Schizosaccharomyces pombe Uncharacterized J domain-containing protein C63.03 (SPCC63.03)

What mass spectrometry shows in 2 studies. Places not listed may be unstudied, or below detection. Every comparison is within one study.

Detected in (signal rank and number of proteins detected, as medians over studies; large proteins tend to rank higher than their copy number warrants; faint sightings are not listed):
  cultured cells — #2000 of 3600 (1 study)

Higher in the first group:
  Schizosaccharomyces pombe whole-cell lysates; phosphate-free medium for 8 h vs before starvation: 1.4×
  Schizosaccharomyces pombe whole-cell lysates; phosphate-free medium for 12 h vs before starvation: 1.6×
  Schizosaccharomyces pombe whole-cell lysates; phosphate-free medium for 24 h vs before starvation: 2×